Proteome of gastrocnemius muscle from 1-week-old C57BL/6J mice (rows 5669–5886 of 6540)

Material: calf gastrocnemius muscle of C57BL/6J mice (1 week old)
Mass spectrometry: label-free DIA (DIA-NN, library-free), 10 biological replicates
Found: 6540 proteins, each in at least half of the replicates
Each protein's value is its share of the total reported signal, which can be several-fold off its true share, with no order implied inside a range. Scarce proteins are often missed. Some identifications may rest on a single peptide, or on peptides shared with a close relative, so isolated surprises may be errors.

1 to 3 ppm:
{"Gene": "Abcd1", "Name": "ATP-binding cassette sub-family D member 1"}
{"Gene": "Abhd4", "Name": "(Lyso)-N-acylphosphatidylethanolamine lipase"}
{"Gene": "Acox3", "Name": "Peroxisomal acyl-coenzyme A oxidase 3"}
{"Gene": "Ago1", "Name": "Protein argonaute-1"}
{"Gene": "Agpat5", "Name": "1-acyl-sn-glycerol-3-phosphate acyltransferase epsilon"}
{"Gene": "Akap8l", "Name": "A-kinase anchor protein 8-like"}
{"Gene": "Aldh1a3", "Name": "Retinaldehyde dehydrogenase 3"}
{"Gene": "Aldh3b1", "Name": "Aldehyde dehydrogenase family 3 member B1"}
{"Gene": "Alpk2", "Name": "Alpha-protein kinase 2"}
{"Gene": "Als2", "Name": "Alsin"}
{"Gene": "Antkmt", "Name": "Adenine nucleotide translocase lysine N-methyltransferase"}
{"Gene": "Arfip2", "Name": "Arfaptin-2"}
{"Gene": "Arhgap12", "Name": "Rho GTPase-activating protein 12"}
{"Gene": "Arhgef11", "Name": "Rho guanine nucleotide exchange factor (GEF) 11"}
{"Gene": "Arhgef25", "Name": "Rho guanine nucleotide exchange factor 25"}
{"Gene": "Arl6", "Name": "ADP-ribosylation factor-like protein 6"}
{"Gene": "Ascc3", "Name": "Activating signal cointegrator 1 complex subunit 3"}
{"Gene": "Ash2l", "Name": "Set1/Ash2 histone methyltransferase complex subunit ASH2"}
{"Gene": "Atg4b", "Name": "Cysteine protease ATG4B"}
{"Gene": "Atp8a1", "Name": "Phospholipid-transporting ATPase IA"}
{"Gene": "Azi2", "Name": "5-azacytidine-induced protein 2"}
{"Gene": "B3galt6", "Name": "Beta-1,3-galactosyltransferase 6"}
{"Gene": "B4gat1", "Name": "Beta-1,4-glucuronyltransferase 1"}
{"Gene": "Banp", "Name": "Protein BANP"}
{"Gene": "Bcl2", "Name": "Apoptosis regulator Bcl-2"}
{"Gene": "Brat1", "Name": "Integrator complex assembly factor BRAT1"}
{"Gene": "Brd2", "Name": "Bromodomain-containing protein 2"}
{"Gene": "Btaf1", "Name": "B-TFIID TATA-box-binding protein-associated factor 1"}
{"Gene": "C1qtnf6", "Name": "Complement C1q tumor necrosis factor-related protein 6"}
{"Gene": "C1ra", "Name": "Complement C1r-A subcomponent"}
{"Gene": "C2cd2l", "Name": "Phospholipid transfer protein C2CD2L"}
{"Gene": "Ccdc127", "Name": "Coiled-coil domain-containing protein 127"}
{"Gene": "Ccm2", "Name": "Cerebral cavernous malformations protein 2 homolog"}
{"Gene": "Cdc42se1", "Name": "CDC42 small effector protein 1"}
{"Gene": "Cep131", "Name": "Centrosomal protein of 131 kDa"}
{"Gene": "Cep68", "Name": "Centrosomal protein of 68 kDa"}
{"Gene": "Chad", "Name": "Chondroadherin"}
{"Gene": "Chadl", "Name": "Chondroadherin-like protein"}
{"Gene": "Chd3", "Name": "DNA helicase"}
{"Gene": "Chd7", "Name": "Chromodomain-helicase-DNA-binding protein 7"}
{"Gene": "Ciz1", "Name": "CDKN1A-interacting zinc finger protein 1"}
{"Gene": "Cks2", "Name": "Cyclin-dependent kinases regulatory subunit 2"}
{"Gene": "Cntfr", "Name": "Ciliary neurotrophic factor receptor subunit alpha"}
{"Gene": "Coil", "Name": "Coilin"}
{"Gene": "Col9a3", "Name": "Collagen, type IX, alpha 3"}
{"Gene": "Cradd", "Name": "Death domain-containing protein CRADD"}
{"Gene": "Crtc3", "Name": "CREB-regulated transcription coactivator 3"}
{"Gene": "Dcaf11", "Name": "DDB1- and CUL4-associated factor 11"}
{"Gene": "Dennd1a", "Name": "DENN domain-containing protein 1A"}
{"Gene": "Dgkz", "Name": "Diacylglycerol kinase zeta"}
{"Gene": "Dnase1l1", "Name": "Deoxyribonuclease-1-like 1"}
{"Gene": "Dock6", "Name": "Dedicator of cytokinesis protein 6"}
{"Gene": "Dtx3l", "Name": "E3 ubiquitin-protein ligase DTX3L"}
{"Gene": "Efnb2", "Name": "Ephrin-B2"}
{"Gene": "Eif1b", "Name": "Eukaryotic translation initiation factor 1b"}
{"Gene": "Eipr1", "Name": "EARP and GARP complex-interacting protein 1"}
{"Gene": "Elp4", "Name": "Elongator complex protein 4"}
{"Gene": "Eogt", "Name": "EGF domain-specific O-linked N-acetylglucosamine transferase"}
{"Gene": "Ephb4", "Name": "Ephrin type-B receptor 4"}
{"Gene": "Exosc1", "Name": "Exosome complex component CSL4"}
{"Gene": "Exosc3", "Name": "Exosome complex component RRP40"}
{"Gene": "Fam20b", "Name": "Glycosaminoglycan xylosylkinase"}
{"Gene": "Fars2", "Name": "Phenylalanine--tRNA ligase, mitochondrial"}
{"Gene": "Fbxw11", "Name": "F-box/WD repeat-containing protein 11"}
{"Gene": "Fdft1", "Name": "Squalene synthase"}
{"Gene": "Fgf13", "Name": "Fibroblast growth factor 13"}
{"Gene": "Fmnl2", "Name": "Formin-like protein 2"}
{"Gene": "Frmd6", "Name": "FERM domain-containing protein 6"}
{"Gene": "Gas1", "Name": "Growth arrest-specific protein 1"}
{"Gene": "Gclc", "Name": "Glutamate--cysteine ligase catalytic subunit"}
{"Gene": "Ggct", "Name": "Gamma-glutamylcyclotransferase"}
{"Gene": "Glt8d1", "Name": "Glycosyltransferase 8 domain-containing protein 1"}
{"Gene": "Gpr173", "Name": "Probable G-protein coupled receptor 173"}
{"Gene": "Gpsm1", "Name": "G-protein-signaling modulator 1"}
{"Gene": "Gstt2", "Name": "Glutathione S-transferase theta-2"}
{"Gene": "Hbb-bh1", "Name": "Hemoglobin subunit beta-H1"}
{"Gene": "Hdac5", "Name": "Histone deacetylase 5"}
{"Gene": "Heatr1", "Name": "HEAT repeat-containing protein 1"}
{"Gene": "Heatr5a", "Name": "HEAT repeat-containing protein 5A"}
{"Gene": "Hgfac", "Name": "Hepatocyte growth factor activator serine protease"}
{"Gene": "Hirip3", "Name": "HIRA-interacting protein 3"}
{"Gene": "Hp", "Name": "Haptoglobin"}
{"Gene": "Hs2st1", "Name": "Heparan sulfate 2-O-sulfotransferase 1"}
{"Gene": "Idua", "Name": "Alpha-L-iduronidase"}
{"Gene": "Igkv3-3", "Name": "Immunoglobulin kappa variable 3-3"}
{"Gene": "Igsf3", "Name": "Immunoglobulin superfamily member 3"}
{"Gene": "Ints14", "Name": "Integrator complex subunit 14"}
{"Gene": "Ints9", "Name": "Integrator complex subunit 9"}
{"Gene": "Ipo13", "Name": "Importin-13"}
{"Gene": "Itgb6", "Name": "Integrin beta-6"}
{"Gene": "Kdm6a", "Name": "Lysine-specific demethylase 6A"}
{"Gene": "Kidins220", "Name": "Kinase D-interacting substrate 220"}
{"Gene": "Klkb1", "Name": "Plasma kallikrein"}
{"Gene": "Kng2", "Name": "HMW kininogen-II"}
{"Gene": "Leng1", "Name": "Leukocyte receptor cluster member 1 homolog"}
{"Gene": "Llph", "Name": "Protein LLP homolog"}
{"Gene": "Lrig1", "Name": "Leucine-rich repeats and immunoglobulin-like domains protein 1"}
{"Gene": "Lsm5", "Name": "U6 snRNA-associated Sm-like protein LSm5"}
{"Gene": "Lss", "Name": "Lanosterol synthase"}
{"Gene": "Map3k7", "Name": "Mitogen-activated protein kinase kinase kinase 7"}
{"Gene": "Mapda", "Name": "N6-Methyl-AMP deaminase"}
{"Gene": "Mapk8", "Name": "Mitogen-activated protein kinase 8"}
{"Gene": "Mau2", "Name": "MAU2 chromatid cohesion factor homolog"}
{"Gene": "Mbl2", "Name": "Mannose-binding protein C"}
{"Gene": "Mcm3ap", "Name": "Germinal-center associated nuclear protein"}
{"Gene": "Med1", "Name": "Mediator of RNA polymerase II transcription subunit 1"}
{"Gene": "Mfsd3", "Name": "Major facilitator superfamily domain-containing protein 3"}
{"Gene": "Mief2", "Name": "Mitochondrial dynamics protein MID49"}
{"Gene": "Miga2", "Name": "Mitoguardin 2"}
{"Gene": "Mios", "Name": "GATOR2 complex protein MIOS"}
{"Gene": "Mllt11", "Name": "Protein AF1q"}
{"Gene": "Mlst8", "Name": "Target of rapamycin complex subunit LST8"}
{"Gene": "Mocs2", "Name": "Molybdopterin synthase catalytic subunit"}
{"Gene": "Morc3", "Name": "MORC family CW-type zinc finger protein 3"}
{"Gene": "Mpzl1", "Name": "Myelin protein zero-like protein 1"}
{"Gene": "Mreg", "Name": "Melanoregulin"}
{"Gene": "Mt1", "Name": "Metallothionein-1"}
{"Gene": "Mtfr1", "Name": "Mitochondrial fission regulator 1"}
{"Gene": "Mtmr1", "Name": "Phosphatidylinositol-3-phosphate phosphatase MTMR1"}
{"Gene": "Mtmr14", "Name": "Phosphatidylinositol-3,5-bisphosphate 3-phosphatase MTMR14"}
{"Gene": "Ncaph2", "Name": "Condensin-2 complex subunit H2"}
{"Gene": "Ndufaf8", "Name": "NADH dehydrogenase [ubiquinone] 1 alpha subcomplex assembly factor 8"}
{"Gene": "Nle1", "Name": "Notchless protein homolog 1"}
{"Gene": "Nop53", "Name": "Ribosome biogenesis protein NOP53"}
{"Gene": "Nop9", "Name": "Nucleolar protein 9"}
{"Gene": "Ocrl", "Name": "Inositol polyphosphate 5-phosphatase OCRL"}
{"Gene": "Ovca2", "Name": "Esterase OVCA2"}
{"Gene": "P01662", "Name": "Ig kappa chain V-III region ABPC 22/PC 9245"}
{"Gene": "P01734", "Name": "T-cell receptor beta chain V region 3H.25"}
{"Gene": "Palm3", "Name": "Paralemmin-3"}
{"Gene": "Pcbp4", "Name": "Poly(rC)-binding protein 4"}
{"Gene": "Peak1", "Name": "Inactive tyrosine-protein kinase PEAK1"}
{"Gene": "Phyhd1", "Name": "Phytanoyl-CoA dioxygenase domain-containing protein 1"}
{"Gene": "Pitpnc1", "Name": "Cytoplasmic phosphatidylinositol transfer protein 1"}
{"Gene": "Pja2", "Name": "E3 ubiquitin-protein ligase Praja-2"}
{"Gene": "Pkd2", "Name": "Polycystin-2"}
{"Gene": "Plcg2", "Name": "1-phosphatidylinositol 4,5-bisphosphate phosphodiesterase gamma-2"}
{"Gene": "Plxna4", "Name": "Plexin-A4"}
{"Gene": "Pmf1", "Name": "Polyamine-modulated factor 1"}
{"Gene": "Pnma8b", "Name": "PNMA family member 8B"}
{"Gene": "Pnpla2", "Name": "Patatin-like phospholipase domain-containing protein 2"}
{"Gene": "Polr2m", "Name": "DNA-directed RNA polymerase II subunit GRINL1A"}
{"Gene": "Polr3k", "Name": "DNA-directed RNA polymerase III subunit RPC10"}
{"Gene": "Pou2f1", "Name": "POU domain, class 2, transcription factor 1"}
{"Gene": "Ppp1r9a", "Name": "Protein phosphatase 1, regulatory subunit 9A"}
{"Gene": "Prpf39", "Name": "Pre-mRNA-processing factor 39"}
{"Gene": "Prpf40b", "Name": "Pre-mRNA-processing factor 40 homolog B"}
{"Gene": "Ptgs1", "Name": "Prostaglandin G/H synthase 1"}
{"Gene": "Pygo2", "Name": "Pygopus 2"}
{"Gene": "Qrsl1", "Name": "Glutamyl-tRNA(Gln) amidotransferase subunit A, mitochondrial"}
{"Gene": "Qtrt2", "Name": "Queuine tRNA-ribosyltransferase accessory subunit 2"}
{"Gene": "Rab4a", "Name": "Ras-related protein Rab-4A"}
{"Gene": "Ralbp1", "Name": "RalA-binding protein 1"}
{"Gene": "Ramp2", "Name": "Receptor activity-modifying protein 2"}
{"Gene": "Ranbp6", "Name": "Ran-binding protein 6"}
{"Gene": "Rcl1", "Name": "RNA 3'-terminal phosphate cyclase-like protein"}
{"Gene": "Rcor3", "Name": "REST corepressor 3"}
{"Gene": "Reps2", "Name": "RalBP1-associated Eps domain-containing protein 2"}
{"Gene": "Rfc3", "Name": "Replication factor C subunit 3"}
{"Gene": "Rnf220", "Name": "E3 ubiquitin-protein ligase Rnf220"}
{"Gene": "rp9", "Name": "Retinitis pigmentosa 9 protein homolog"}
{"Gene": "Rpap1", "Name": "RNA polymerase II-associated protein 1"}
{"Gene": "Rpp30", "Name": "Ribonuclease P protein subunit p30"}
{"Gene": "Sat2", "Name": "Thialysine N-epsilon-acetyltransferase"}
{"Gene": "Scn1b", "Name": "Sodium channel regulatory subunit beta-1"}
{"Gene": "Sdcbp", "Name": "Syntenin-1"}
{"Gene": "Sh2d4a", "Name": "SH2 domain-containing protein 4A"}
{"Gene": "Slc35f6", "Name": "Solute carrier family 35 member F6"}
{"Gene": "Slu7", "Name": "Pre-mRNA-splicing factor SLU7"}
{"Gene": "Smarcd3", "Name": "SWI/SNF-related matrix-associated actin-dependent regulator of chromatin subfamily D member 3"}
{"Gene": "Smpd1", "Name": "Sphingomyelin phosphodiesterase"}
{"Gene": "Smpdl3b", "Name": "Acid sphingomyelinase-like phosphodiesterase 3b"}
{"Gene": "Smug1", "Name": "Single-strand selective monofunctional uracil DNA glycosylase"}
{"Gene": "Smyd3", "Name": "Histone-lysine N-methyltransferase SMYD3"}
{"Gene": "Snip1", "Name": "Smad nuclear-interacting protein 1"}
{"Gene": "Snx21", "Name": "Sorting nexin-21"}
{"Gene": "Spats2", "Name": "Spermatogenesis-associated serine-rich protein 2"}
{"Gene": "Srbd1", "Name": "S1 RNA-binding domain-containing protein 1"}
{"Gene": "Ss18", "Name": "Protein SSXT"}
{"Gene": "St3gal6", "Name": "Type 2 lactosamine alpha-2,3-sialyltransferase"}
{"Gene": "Sugp2", "Name": "SURP and G-patch domain-containing protein 2"}
{"Gene": "Svip", "Name": "Small VCP/p97-interacting protein"}
{"Gene": "Taf10", "Name": "Transcription initiation factor TFIID subunit 10"}
{"Gene": "Tapbp", "Name": "Tapasin"}
{"Gene": "Tax1bp1", "Name": "Tax1-binding protein 1 homolog"}
{"Gene": "Tbc1d2b", "Name": "TBC1 domain family member 2B"}
{"Gene": "Tbk1", "Name": "Serine/threonine-protein kinase TBK1"}
{"Gene": "Tdrp", "Name": "Testis development-related protein"}
{"Gene": "Terf2", "Name": "Telomeric repeat-binding factor 2"}
{"Gene": "Tmcc2", "Name": "Transmembrane and coiled-coil domains protein 2"}
{"Gene": "Tmem126b", "Name": "Complex I assembly factor TMEM126B, mitochondrial"}
{"Gene": "Tmem160", "Name": "Transmembrane protein 160"}
{"Gene": "Tmem256", "Name": "Transmembrane protein 256"}
{"Gene": "Tmem94", "Name": "Transmembrane protein 94"}
{"Gene": "Tor1a", "Name": "Torsin-1A"}
{"Gene": "Tp53rkb", "Name": "EKC/KEOPS complex subunit Tp53rkb"}
{"Gene": "Tpcn1", "Name": "Two pore calcium channel protein 1"}
{"Gene": "Trim32", "Name": "E3 ubiquitin-protein ligase TRIM32"}
{"Gene": "Trip4", "Name": "Activating signal cointegrator 1"}
{"Gene": "Trmt1l", "Name": "tRNA (guanine(27)-N(2))-dimethyltransferase"}
{"Gene": "Trp53i11", "Name": "Tumor protein p53-inducible protein 11"}
{"Gene": "Ttc19", "Name": "Tetratricopeptide repeat protein 19, mitochondrial"}
{"Gene": "Uhrf2", "Name": "E3 ubiquitin-protein ligase UHRF2"}
{"Gene": "Utp14a", "Name": "U3 small nucleolar RNA-associated protein 14 homolog A"}
{"Gene": "Vmac", "Name": "Vimentin-type intermediate filament-associated coiled-coil protein"}
{"Gene": "Vps13a", "Name": "Intermembrane lipid transfer protein VPS13A"}
{"Gene": "Vps39", "Name": "Vam6/Vps39-like protein"}
{"Gene": "Vsig10", "Name": "V-set and immunoglobulin domain-containing protein 10"}
{"Gene": "Wdfy3", "Name": "WD repeat and FYVE domain-containing protein 3"}
{"Gene": "Wdr3", "Name": "WD repeat-containing protein 3"}
{"Gene": "Wrnip1", "Name": "ATPase WRNIP1"}
{"Gene": "Wwc2", "Name": "Protein WWC2"}
{"Gene": "Zcchc3", "Name": "Zinc finger CCHC domain-containing protein 3"}
{"Gene": "Zfp13", "Name": "Transcriptional repressor Rhit"}
{"Gene": "Zfyve1", "Name": "Zinc finger FYVE domain-containing protein 1"}
{"Gene": "Zfyve21", "Name": "Zinc finger FYVE domain-containing protein 21"}
{"Gene": "Znf24", "Name": "Zinc finger protein 24"}
{"Gene": "Znfx1", "Name": "NFX1-type zinc finger-containing protein 1"}